Il18bp – Interleukin-18-binding protein, Mus musculus

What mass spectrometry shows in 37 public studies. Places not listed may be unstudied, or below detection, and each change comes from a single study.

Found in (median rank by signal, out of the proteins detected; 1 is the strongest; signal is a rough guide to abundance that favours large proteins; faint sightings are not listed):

seminal vesicle fluid | no. 88 of 530 (2 studies, 58 to 120)
ascites | no. 260 of 1500 (2 studies, 250 to 270)
blood serum | no. 280 of 950 (2 studies, 270 to 290)
urine | no. 240 of 580 (5 studies, 98 to 640)
blood plasma | no. 390 of 900 (6 studies, 230 to 520)
cerebrospinal fluid | no. 800 of 1900 (3 studies, 640 to 1000)
hepatocytes | no. 3200 of 5300 (2 studies, 2500 to 4000)
colon | no. 4500 of 8700 (2 studies, 3300 to 5700)
liver | no. 4200 of 6600 (3 studies, 2400 to 6200)

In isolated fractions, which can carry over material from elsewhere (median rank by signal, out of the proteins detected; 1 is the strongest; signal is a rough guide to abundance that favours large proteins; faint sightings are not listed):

blood serum, VLDL | no. 260 of 960 (1 study)

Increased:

Candida albicans infection vs naive, in wild-type mice, in blood plasma of C57BL/6J wild-type mice: 4.7x (n=6)
yeast infection (72 h) vs naive, in wild-type mice, in blood plasma of 8-week-old C57BL/6J wild-type mice: 4.7x (n=6)
5 days after Trypanosoma brucei brucei infection vs before infection, in control Black mice, in blood plasma of C57BL/6 (Black) mice: 5.8x (n=4)
5 days after Trypanosoma brucei brucei infection vs before infection, in haptoglobin-knockout mice, in blood plasma of haptoglobin-knockout mice: 6x (n=4)
12 days after Trypanosoma brucei brucei infection vs before infection, in control Black mice, in blood plasma of C57BL/6 (Black) mice: 10x (n=3)
12 days after Trypanosoma brucei brucei infection vs before infection, in haptoglobin-knockout mice, in blood plasma of haptoglobin-knockout mice: 13x (n=3)
malaria-associated ARDS at 7 days post-infection vs uninfected control, in DTT/ACN-treated serum of adult male DBA/2 mice: 47x (n=4)
malaria-associated ARDS at 9 days post-infection vs uninfected control, in DTT/ACN-treated serum of adult male DBA/2 mice: 68x (n=4)
adenine-induced chronic kidney disease vs control diet, both vehicle-treated, in blood serum of adult male C57BL/6JCrl mice: 1.5x (n=5)
Compound 27 Elovl1 inhibitor (7 days) vs vehicle, in membrane fraction of bone marrow cells from INR leukemic mice co-cultured with bone marrow endothelial cells: 2x (n=3)
LPS (10 ng/ml, 24 h) vs untreated, in bone marrow-derived macrophages differentiated in vitro with M-CSF from C57BL/6J mice: 6.3x (n=4)
LPS (48 h) vs unchallenged, wild type mice, in bronchoalveolar lavage fluid of mice: 4.5x
LPS (48 h) vs unchallenged, mannose receptor knockout mice, in bronchoalveolar lavage fluid of mice: 4.4x
wild-type C. rodentium-attached cells (6 dpi) vs uninfected, in EpCAM+ colonic epithelial cells sorted from distal colon of C57BL/6 mice: 6.2x (n=3)
CRM12 C. rodentium-attached cells (6 dpi) vs uninfected, in EpCAM+ colonic epithelial cells sorted from distal colon of C57BL/6 mice: 4.2x (n=3)
CDAHFD vs regular chow, in liver of mice: 1.5x (n=6)
LPS (100 ng/ml, 24 h) vs untrained, in macrophages differentiated in culture from mouse Hoxb8 progenitors with M-CSF: quantified only in LPS (n=4)
poly(I:C) (10 µg/ml, 24 h) vs untrained, in macrophages differentiated in culture from mouse Hoxb8 progenitors with M-CSF: quantified only in poly(I:C) (n=4)

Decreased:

LPS plus dexamethasone vs LPS alone (24 h), in bone marrow-derived macrophages differentiated in vitro with M-CSF from C57BL/6J mice: 2.2x (n=4)
BB94 vs DMSO, in conditioned medium of cultured pancreatic cancer cells derived from KPCP mouse tumors: 3.2x (n=3)
24 h 2D culture of primary hepatocytes vs whole liver, in primary hepatocytes isolated from liver of adult male C57BL/6NTac mice and 2D-cultured vs liver of adult male C57BL/6NTac mice: 2x (n=8)